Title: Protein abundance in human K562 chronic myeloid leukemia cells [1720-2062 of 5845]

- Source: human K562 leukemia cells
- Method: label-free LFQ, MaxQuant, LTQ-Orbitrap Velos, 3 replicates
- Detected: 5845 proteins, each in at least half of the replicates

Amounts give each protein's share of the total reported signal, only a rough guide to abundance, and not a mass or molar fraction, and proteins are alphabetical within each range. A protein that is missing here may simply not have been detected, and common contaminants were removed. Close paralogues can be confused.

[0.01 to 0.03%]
- AAGAB
- ACSL1
- ACSS2
- ACTC1/ACTA1
- ACTL6A
- ACY1
- ADD2
- AFDN
- AIFM2
- ALDH1B1
- ALDH6A1
- ALDOC
- ALKBH5
- ANP32E
- APMAP
- ARHGAP17
- ARHGAP18
- ARHGEF1
- ARHGEF7
- ASPM
- ATP5MG
- ATP5PO
- ATP6AP1
- ATP7A
- ATPAF1
- AVL9
- BCAP31
- BCLAF1
- BLM
- BLVRA
- BOLA2
- BUD31
- CAPN2
- CAPZA2
- CARM1
- CASP3
- CCDC124
- CDAN1
- CDC123
- CDV3
- CELF1
- CELF2
- CENPF
- CHAC2
- CHCHD2/CHCHD2P9
- CHP1
- CLASP2
- CNPY2
- COIL
- COLGALT1
- CSK
- CSNK2B
- CSTB
- CTSB
- CYB5R3
- DBN1
- DCAF7
- DCPS
- DDX27
- DDX31
- DDX49
- DHCR24
- DHX36
- DIP2B
- DIS3L2
- DNAJC16
- DNAJC3
- DPP7
- DYNC1LI2
- ECI1
- EEA1
- EED
- EIF2B5
- EIF3E
- EIF4E
- ENY2
- EPHX1
- ERAP1
- ERP44
- ESF1
- EXOC4
- EXOC5
- EXOSC2
- FADS1
- FAM91A1
- FAU
- FBL
- FDXR
- FKBP2
- GBE1
- GCC2
- GCLM
- GIGYF2
- GNPAT
- GNPDA1
- GOLGA2
- GORASP2
- GRB2
- GTF2E2
- GTF3C4
- HEXA
- HGH1
- HIBCH
- HMGN5
- IBA57
- IDH1
- IDH3G
- IDI1
- ILKAP
- IMP3
- INTS1
- IQGAP3
- ISOC1
- KAT8
- KDM3B
- KIF20B
- KIN
- KPNA1
- LANCL1
- LARP4
- LARS2
- LIG3
- LRCH3
- LSM14B
- LUC7L3
- LYPLA2
- LZIC
- MAK16
- MANF
- MAP3K4
- MAP4K4
- MAT2B
- MBNL1
- MCTS1
- MED23
- METAP1
- METTL1
- MLEC
- MLH1
- MOB4
- MORF4L1
- MRI1
- MRPL38
- MRPS11
- MTRR
- MYCBP2
- MYO1D
- NCAPH
- NDUFA6
- NEDD4
- NHERF1
- NMD3
- NOL6
- NPM3
- NT5C
- NT5C2
- NUCB1
- NUDT4
- NUP153
- NUP50
- NUP54
- NUP85
- OPLAH
- P4HA1
- PAF1
- PAIP1
- PAK1IP1
- PCF11
- PCYOX1
- PCYT2
- PDLIM7
- PGRMC1
- PHIP
- PHKB
- PIGK
- PIP4K2A
- PITRM1
- PLOD1
- PMVK
- POFUT1
- POLA1
- PPA2
- PPAT
- PPHLN1
- PPIL1
- PPP4R3B
- PPWD1
- PRKAR2A
- PRKCI
- PRKRA
- PRP4K
- PRPS2
- PRPSAP1
- PSIP1
- PSMB6
- PSMD7
- PSME1
- PSMF1
- PSMG3
- PTK2
- PTRH2
- PUS1
- PYGB
- PYGL
- QPRT
- RAB3GAP1
- RAB5A
- RASA1
- RBBP5
- RBM10
- RBM27
- RDX
- RFC2
- RPL7L1
- RPS21
- RPS25
- RSF1
- RSU1
- SAP18
- SCLY
- SCYL1
- SH3BGRL
- SH3BGRL3
- SH3GL1
- SH3GLB1
- SLC25A11
- SLC30A1
- SLC4A1AP
- SLC5A6
- SLK
- SNW1
- SPTLC2
- SRA1
- SRSF2
- SS18
- ST7
- STAT1
- SUPV3L1
- SYAP1
- TACC3
- TAF6L
- TBC1D5
- TBCB
- TFAP4
- TGM2
- TIMM10
- TIMM8A
- TMED7/TICAM2
- TMEM135
- TOR3A
- TPMT
- TPT1
- TRMT1L
- TTC4
- TUBB4A
- TUBGCP2
- TWSG1
- TXNIP
- TXNRD1
- UBA3
- UBE2O
- UBR2
- UFL1
- UGDH
- UPF2
- UPF3B
- USP16
- UTP4
- VAPB
- VAT1
- VIRMA
- VPS4A
- WASHC2C
- WDR4
- XPNPEP1
- XPO7
- ZC3H15
- ZC3H18
- ZFC3H1
- ZMAT2
- ZNRD2
- ZRANB2

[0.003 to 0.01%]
- AK6
- AKR1C3
- ANKFY1
- ARHGAP1
- ASMTL
- ATAD2
- BAG3
- CCDC50
- CDKAL1
- CERS2
- CGGBP1
- CHCHD4
- CSNK1A1/CSNK1A1L
- CWC22
- DCK
- DHX38
- DHX8
- DPH2
- DUS3L
- EWSR1
- FAF2
- FNDC3A
- FTL
- GNB1
- GNL1
- GOLGB1
- GPN1
- LSM6
- MRPL40
- MRPL44
- MRPS18B
- NECTIN2
- NUCB2
- OSBPL9
- PAPOLA
- PITPNA
- POLR3C
- PPP6R1
- PSME2
- QSOX2
- RABGAP1L
- RBBP6
- RBM4
- RMDN1
- RMDN3
- RTN4
- SEC23IP
- SETD2
- SKA1
- SMARCC2
- SNRPB2
- SOAT1
- STAT3
- SUMO1
- THNSL1
- TIAL1
- UBE4A
- UBQLN4
- UBXN7
- VCPIP1
- VKORC1L1